**Caenorhabditis elegans ubq-2, Ubiquitin-ribosomal protein eL40 fusion protein**

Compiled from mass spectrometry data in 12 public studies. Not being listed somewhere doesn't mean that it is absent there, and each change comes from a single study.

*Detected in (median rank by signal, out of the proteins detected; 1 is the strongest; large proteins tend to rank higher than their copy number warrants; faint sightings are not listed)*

L4 larva: rank 73 of 6000 (1 study)
gonad: rank 67 of 2500 (1 study)
whole body: rank 120 of 5200 (4 studies, 83 to 500)
gravid adult: rank 110 of 3400 (1 study)
whole animal: rank 120 of 3600 (2 studies, 57 to 190)
intestine: rank 97 of 2100 (1 study)
dauer larva: rank 140 of 3100 (1 study)
larva: rank 170 of 3300 (1 study)
young adult: rank 220 of 3300 (2 studies, 160 to 280)

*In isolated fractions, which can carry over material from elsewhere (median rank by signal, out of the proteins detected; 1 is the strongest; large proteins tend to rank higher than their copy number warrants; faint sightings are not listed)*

L4 larva, mitochondria: rank 94 of 5900 (1 study)

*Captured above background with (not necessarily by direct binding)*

TurboID proximity-labelling pull-downs from adult Caenorhabditis elegans; TurboID::NPP-14 pull-down vs TurboID::PIE-1 3'UTR control: 3× (n=3)